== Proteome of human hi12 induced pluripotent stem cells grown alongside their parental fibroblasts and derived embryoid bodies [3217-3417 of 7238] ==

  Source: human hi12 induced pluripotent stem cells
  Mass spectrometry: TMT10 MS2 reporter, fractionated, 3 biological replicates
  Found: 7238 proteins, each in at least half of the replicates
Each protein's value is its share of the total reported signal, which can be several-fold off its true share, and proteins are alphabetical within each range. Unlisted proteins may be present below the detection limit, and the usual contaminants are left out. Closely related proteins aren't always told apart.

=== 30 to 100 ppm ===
gene,accession,protein_name
AAAS,Q9NRG9,Aladin
AASDHPPT,Q9NRN7,L-aminoadipate-semialdehyde dehydrogenase-phosphopantetheinyl transferase
ABHD11,Q8NFV4,sn-1-specific diacylglycerol lipase ABHD11
ADAM17,P78536,Disintegrin and metalloproteinase domain-containing protein 17
AIP,O00170,AH receptor-interacting protein
ANAPC4,Q9UJX5,Anaphase-promoting complex subunit 4
ANKZF1,Q9H8Y5,tRNA endonuclease ANKZF1
ANO10,Q9NW15,Anoctamin-10
APBB2,Q92870,Amyloid beta precursor protein binding family B member 2
ARFIP2,P53365,Arfaptin-2
ARPC3,O15145,Actin-related protein 2/3 complex subunit 3
ARPIN,Q7Z6K5,Arpin
ARVCF,O00192,Splicing regulator ARVCF
ATF2,P15336,Cyclic AMP-dependent transcription factor ATF-2
ATF6,P18850,Cyclic AMP-dependent transcription factor ATF-6 alpha
ATL3,Q6DD88,Atlastin-3
ATP11C,Q8NB49,Phospholipid-transporting ATPase IG
ATP1A3,P13637,Sodium/potassium-transporting ATPase subunit alpha-3
ATP6V0A2,Q9Y487,V-type proton ATPase 116 kDa subunit a 2
ATP6V1H,Q9UI12,V-type proton ATPase subunit H
ATPAF1,Q5TC12,ATP synthase mitochondrial F1 complex assembly factor 1
AURKA,O14965,Aurora kinase A
BACH1,O14867,Transcription regulator protein BACH1
BCL9L,Q86UU0,B-cell CLL/lymphoma 9-like protein
BRAT1,Q6PJG6,Integrator complex assembly factor BRAT1
BUD13,Q9BRD0,BUD13 homolog
C12orf57,Q99622,Protein C10
C2orf49,Q9BVC5,Ashwin
C6orf47,O95873,Uncharacterized protein C6orf47
CACHD1,Q5VU97,VWFA and cache domain-containing protein 1
CAT,P04040,Catalase
CCDC90B,Q9GZT6,"Coiled-coil domain-containing protein 90B, mitochondrial"
CCDC93,Q567U6,Coiled-coil domain-containing protein 93
CDC16,Q13042,Cell division cycle protein 16 homolog
CDC37L1,Q7L3B6,Hsp90 co-chaperone Cdc37-like 1
CDCA3,Q99618,Cell division cycle-associated protein 3
CHLSN,Q9BRJ6,Protein cholesin
CMSS1,Q9BQ75,Protein CMSS1
CNOT11,Q9UKZ1,CCR4-NOT transcription complex subunit 11
CNPY3,Q9BT09,Protein canopy homolog 3
COG5,Q9UP83,Conserved oligomeric Golgi complex subunit 5
COL2A1,P02458,Collagen alpha-1(II) chain
COPS5,Q92905,COP9 signalosome complex subunit 5
COPS7B,Q9H9Q2,COP9 signalosome complex subunit 7b
COX6C,P09669,Cytochrome c oxidase subunit 6C
CPPED1,Q9BRF8,Serine/threonine-protein phosphatase CPPED1
CRELD2,Q6UXH1,Protein disulfide isomerase CRELD2
CSNK1A1/CSNK1A1L,P48729,Casein kinase I isoform alpha
CTSK,P43235,Cathepsin K
CYC1,P08574,"Cytochrome c1, heme protein, mitochondrial"
DCTN6,O00399,Dynactin subunit 6
DDX55,Q8NHQ9,ATP-dependent RNA helicase DDX55
DENND10/DENND10P1,Q8TCE6,DENN domain-containing protein 10
DHPS,P49366,Deoxyhypusine synthase
DHRS7,Q9Y394,Dehydrogenase/reductase SDR family member 7
DHX34,Q14147,Probable ATP-dependent RNA helicase DHX34
DNAJB5,O75953,DnaJ homolog subfamily B member 5
DNAJC1,Q96KC8,DnaJ homolog subfamily C member 1
DNMBP,Q6XZF7,Dynamin-binding protein
DPCD,Q9BVM2,Protein DPCD
DR1,Q01658,Protein Dr1
ECI1,P42126,"Enoyl-CoA delta isomerase 1, mitochondrial"
EIF2B5,Q13144,Translation initiation factor eIF2B subunit epsilon
ELOC,Q15369,Elongin-C
EP300,Q09472,Histone acetyltransferase p300
EPS8L2,Q9H6S3,Epidermal growth factor receptor kinase substrate 8-like protein 2
ETFDH,Q16134,"Electron transfer flavoprotein-ubiquinone oxidoreductase, mitochondrial"
ETV6,P41212,Transcription factor ETV6
EXOSC7,Q15024,Exosome complex component RRP42
FAF1,Q9UNN5,FAS-associated factor 1
FBXL19,Q6PCT2,F-box/LRR-repeat protein 19
FIBP,O43427,Acidic fibroblast growth factor intracellular-binding protein
FNTA,P49354,Protein farnesyltransferase/geranylgeranyltransferase type-1 subunit alpha
FZD7,O75084,Frizzled-7
GCFC2,P16383,Intron Large complex component GCFC2
GGCX,P38435,Vitamin K-dependent gamma-carboxylase
GMEB2,Q9UKD1,Glucocorticoid modulatory element-binding protein 2
GMNN,O75496,Geminin
GRB10,Q13322,Growth factor receptor-bound protein 10
GTF2H1,P32780,General transcription factor IIH subunit 1
H1-2,P16403,Histone H1.2
HEATR3,Q7Z4Q2,HEAT repeat-containing protein 3
HEMK2,Q9Y5N5,Methyltransferase HEMK2
HEXA,P06865,Beta-hexosaminidase subunit alpha
HEXIM1,O94992,Protein HEXIM1
HMGN1,P05114,Non-histone chromosomal protein HMG-14
HMGN4,O00479,High mobility group nucleosome-binding domain-containing protein 4
HNMT,P50135,Histamine N-methyltransferase
HSDL2,Q6YN16,Hydroxysteroid dehydrogenase-like protein 2
HYPK,Q9NX55,Huntingtin-interacting protein K
IFT27,Q9BW83,Intraflagellar transport protein 27 homolog
INO80,Q9ULG1,Chromatin-remodeling ATPase INO80
INTS6,Q9UL03,Integrator complex subunit 6
IRF3,Q14653,Interferon regulatory factor 3
KPNA1,P52294,Importin subunit alpha-5
LAD1,O00515,Ladinin-1
LPL,P06858,Lipoprotein lipase
MAEA,Q7L5Y9,E3 ubiquitin-protein transferase MAEA
MALT1,Q9UDY8,Mucosa-associated lymphoid tissue lymphoma translocation protein 1
MAP2K4,P45985,Dual specificity mitogen-activated protein kinase kinase 4
MAP3K7,O43318,Mitogen-activated protein kinase kinase kinase 7
MAP4K5,Q9Y4K4,Mitogen-activated protein kinase kinase kinase kinase 5
MAPK1,P28482,Mitogen-activated protein kinase 1
MAPK14,Q16539,Mitogen-activated protein kinase 14
MBD1,Q9UIS9,Methyl-CpG-binding domain protein 1
ME1,P48163,NADP-dependent malic enzyme
MED22,Q15528,Mediator of RNA polymerase II transcription subunit 22
MGME1,Q9BQP7,Mitochondrial genome maintenance exonuclease 1
MINPP1,Q9UNW1,Multiple inositol polyphosphate phosphatase 1
MMP15,P51511,Matrix metalloproteinase-15
MMTAG2,Q9BU76,Multiple myeloma tumor-associated protein 2
MOB1A/MOB1B,Q9H8S9,MOB kinase activator 1A
MRPL41,Q8IXM3,Large ribosomal subunit protein mL41
MT1E,P04732,Metallothionein-1E
MTARC1,Q5VT66,Mitochondrial amidoxime-reducing component 1
MTF2,Q9Y483,Metal-response element-binding transcription factor 2
MTPN,P58546,Myotrophin
N4BP3,O15049,NEDD4-binding protein 3
NACC1,Q96RE7,Nucleus accumbens-associated protein 1
NDUFA2,O43678,NADH dehydrogenase [ubiquinone] 1 alpha subcomplex subunit 2
NDUFS3,O75489,"NADH dehydrogenase [ubiquinone] iron-sulfur protein 3, mitochondrial"
NIP7,Q9Y221,60S ribosome subunit biogenesis protein NIP7 homolog
NPTN,Q9Y639,Neuroplastin
NUDT12,Q9BQG2,NAD-capped RNA hydrolase NUDT12
OFD1,O75665,Centriole and centriolar satellite protein OFD1
PALM,O75781,Paralemmin-1
PDCD2L,Q9BRP1,Programmed cell death protein 2-like
PDCL3,Q9H2J4,Phosducin-like protein 3
PDIA5,Q14554,Protein disulfide-isomerase A5
PHF14,O94880,PHD finger protein 14
PHF23,Q9BUL5,PHD finger protein 23
PPIP5K2,O43314,Inositol hexakisphosphate and diphosphoinositol-pentakisphosphate kinase 2
PPOX,P50336,Protoporphyrinogen oxidase
PPP1CC,P36873,Serine/threonine-protein phosphatase PP1-gamma catalytic subunit
PRKAA1,Q13131,5'-AMP-activated protein kinase catalytic subunit alpha-1
PRMT3,O60678,Protein arginine N-methyltransferase 3
PRR36,Q9H6K5,Proline-rich protein 36
PSMD9,O00233,26S proteasome non-ATPase regulatory subunit 9
PSMG1,O95456,Proteasome assembly chaperone 1
PTBP3,O95758,Polypyrimidine tract-binding protein 3
PTDSS1,P48651,Phosphatidylserine synthase 1
PTGR1,Q14914,Prostaglandin reductase 1
PTPN14,Q15678,Tyrosine-protein phosphatase non-receptor type 14
PTPRF,P10586,Receptor-type tyrosine-protein phosphatase F
PTRH2,Q9Y3E5,"Peptidyl-tRNA hydrolase 2, mitochondrial"
PWWP2A,Q96N64,PWWP domain-containing protein 2A
RAB1B,Q9H0U4,Ras-related protein Rab-1B
RAB8A,P61006,Ras-related protein Rab-8A
RAC1,P63000,Ras-related C3 botulinum toxin substrate 1
RAD54B,Q9Y620,DNA repair and recombination protein RAD54B
RAPH1,Q70E73,Ras-associated and pleckstrin homology domains-containing protein 1
RELA,Q04206,Transcription factor p65
RHBDF2,Q6PJF5,Inactive rhomboid protein 2
RLIG1,Q8N999,RNA ligase 1
RMDN3,Q96TC7,Regulator of microtubule dynamics protein 3
RNASEH2A,O75792,Ribonuclease H2 subunit A
RP2,O75695,Protein XRP2
RPS26/RPS26P11,P62854,Small ribosomal subunit protein eS26
RSBN1,Q5VWQ0,Lysine-specific demethylase 9
SASH1,O94885,SAM and SH3 domain-containing protein 1
SCML2,Q9UQR0,Sex comb on midleg-like protein 2
SEC22B,O75396,Vesicle-trafficking protein SEC22b
SEC61B,P60468,Protein transport protein Sec61 subunit beta
SH3BP1/BARGIN,Q9Y3L3,SH3 domain-binding protein 1
SINHCAF,Q9NP50,SIN3-HDAC complex-associated factor
SLC39A14,Q15043,Metal cation symporter ZIP14
SMAP,O00193,Small acidic protein
SNCA,P37840,Alpha-synuclein
SNTB2,Q13425,Beta-2-syntrophin
SNUPN,O95149,Snurportin-1
SNX3,O60493,Sorting nexin-3
SP3,Q02447,Transcription factor Sp3
SRC,P12931,Proto-oncogene tyrosine-protein kinase Src
SREK1,Q8WXA9,Splicing regulatory glutamine/lysine-rich protein 1
SVBP,Q8N300,Small vasohibin-binding protein
SYVN1,Q86TM6,E3 ubiquitin-protein ligase synoviolin
TASOR2,Q5VWN6,Protein TASOR 2
TBC1D9B,Q66K14,TBC1 domain family member 9B
TCF12,Q99081,Transcription factor 12
TDRD3,Q9H7E2,Tudor domain-containing protein 3
TENT4B,Q8NDF8,Terminal nucleotidyltransferase 4B
TIA1,P31483,Cytotoxic granule associated RNA binding protein TIA1
TIPRL,O75663,TIP41-like protein
TSEN54,Q7Z6J9,tRNA-splicing endonuclease subunit Sen54
TTC17,Q96AE7,Tetratricopeptide repeat protein 17
UBE4A,Q14139,Ubiquitin conjugation factor E4 A
UBXN1,Q04323,UBX domain-containing protein 1
USP4,Q13107,Ubiquitin carboxyl-terminal hydrolase 4
VAC14,Q08AM6,Protein VAC14 homolog
VEZT,Q9HBM0,Vezatin
VPS11,B7Z879,Vacuolar protein sorting-associated protein 11 homolog
VPS36,Q86VN1,Vacuolar protein-sorting-associated protein 36
WASL,O00401,Actin nucleation-promoting factor WASL
WDR59,Q6PJI9,GATOR2 complex protein WDR59
WDR6,Q9NNW5,tRNA (34-2'-O)-methyltransferase regulator WDR6
WIPI2,Q9Y4P8,WD repeat domain phosphoinositide-interacting protein 2
WWC2,Q6AWC2,Protein WWC2
YJU2,Q9BW85,Splicing factor YJU2
ZBED1,O96006,E3 SUMO-protein ligase ZBED1
ZBTB38,Q8NAP3,Zinc finger and BTB domain-containing protein 38
ZCCHC17,Q9NP64,Zinc finger CCHC domain-containing protein 17